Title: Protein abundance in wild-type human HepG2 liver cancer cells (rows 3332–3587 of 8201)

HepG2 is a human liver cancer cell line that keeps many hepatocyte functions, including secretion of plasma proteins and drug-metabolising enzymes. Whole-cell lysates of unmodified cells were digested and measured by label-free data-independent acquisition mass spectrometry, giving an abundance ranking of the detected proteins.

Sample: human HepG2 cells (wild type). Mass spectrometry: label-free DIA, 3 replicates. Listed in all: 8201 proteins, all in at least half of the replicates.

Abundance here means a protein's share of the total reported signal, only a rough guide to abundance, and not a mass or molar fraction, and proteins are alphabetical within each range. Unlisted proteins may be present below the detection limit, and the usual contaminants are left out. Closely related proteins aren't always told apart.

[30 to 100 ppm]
- AAAS
- AAR2
- ATL2
- ATP6AP2
- AVEN
- BDH1
- BMS1
- BRCC3
- CCNB1
- CCNK
- CHRAC1
- COBLL1
- CPD
- CREB1
- DCK
- DGKK
- DHPS
- DHX35
- DHX37
- DNMT3A
- EEFSEC
- EOGT
- ERAL1
- EXOSC8
- FLOT1
- FMR1
- FOCAD
- GLYR1
- GOLGA4
- HDHD2
- HSD3B7
- IGF1R
- ITCH
- KCT2
- KGD4
- MEA1
- MED30
- METTL1
- MTM1
- MTR
- NEK6
- NHLRC2
- NLE1
- PAF1
- PCCB
- PKP2
- PROX1
- RAP1GDS1
- RBM4
- RMND1
- RRP15
- RRP7A
- RSL24D1
- SAPCD2
- SEC24B
- SEMA7A
- SIGMAR1
- SMARCE1
- SNX9
- SOAT1
- STK4
- SYAP1
- TARS2
- TBC1D15
- TMEM128
- TPRN
- TRABD
- UBE2E3
- UGT2B7
- UNC119B
- UTP11
- VWA8
- YLPM1

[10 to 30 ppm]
- ABHD16A
- ABITRAM
- ACSF3
- ADPRS
- AGGF1
- ANKFY1
- APAF1
- APC
- ARFIP1
- ARHGAP5
- ARID1A
- ARL6IP4
- ASAP1
- ASH2L
- ASPHD1
- ATPAF2
- ATRAID
- BCAR3
- C17orf75
- CAMSAP3
- CCNY
- CDC45
- CDKN2AIPNL
- CEP131
- CFAP298
- CHAF1B
- CHCHD1
- CHTOP
- CLP1
- COG4
- COQ3
- CPT1A
- CRLF1
- DCAF8
- DDX41
- DFFA
- DGLUCY
- DICER1
- DNAJB6
- DPP9
- EHBP1L1
- EMC3
- EPN1
- EXOSC4
- FANCD2
- FIS1
- FMNL2
- FNBP1L
- FUCA1
- GABPA
- GBA1
- GCAT
- GDAP1
- GNE
- GNPTAB
- HDDC2
- HDGFL2
- HSPA14
- HYPK
- INF2
- INTS3
- IRGQ
- ISG15
- ITGA6
- ITPK1
- KCTD5
- KDELR3
- KDM8
- KIFAP3
- KIN
- KNOP1
- LAMTOR2
- LEMD2
- LNPK
- LRRFIP1
- LZIC
- MACROD1
- MANBA
- MBNL2
- MED4
- MIA2
- MLLT1
- MOCS3
- MORC3
- MRFAP1
- MRPL40
- MRTFB
- MST1
- MT-CYB
- MYORG
- NAGK
- NAGLU
- NCKIPSD
- NDUFB5
- NT5E
- NUDCD3
- NUP58
- NVL
- OPA1
- OSBPL9
- P3H3
- PBRM1
- PCID2
- PCM1
- PDS5A
- PEX14
- PI4KA
- PLS1
- POLE
- POLE3
- POLR2H
- POLRMT
- PPP2R1B
- PRKCI
- PRRC2A
- PYM1
- QTRT2
- RABL6
- RAP2B
- RBBP5
- RBMXL1
- RCOR1
- RGN
- RNASEH2A
- RRAS2
- RTF1
- RTKN
- SART1
- SCO2
- SDC2
- SDCBP
- SERF2
- SH3GLB1
- SLC2A2
- SMC6
- SMG5
- SNRPC
- SRPK2
- STAG2
- STAP2
- STEAP3
- STXBP2
- SUPT4H1
- SYVN1
- TAF2
- TBCD
- TBCE
- TBK1
- TFPI
- TGFBI
- TGFBR2
- TIMM17B
- TMA16
- TMEM11
- TP53RK
- TPRG1L
- TPRKB
- TRMT11
- TRMT13
- TSC22D4
- UACA
- UBAP2
- UBE2C
- UBE2D1
- UBE2S
- UBE2T
- UBR2
- UPF2
- UQCC2
- USP18
- USP48
- VAMP8
- VAV2
- VPS26B
- WARS2
- WDCP
- WDHD1
- WEE1
- XXYLT1
- ZGPAT
- ZNF598
- ZNF644
- ZPR1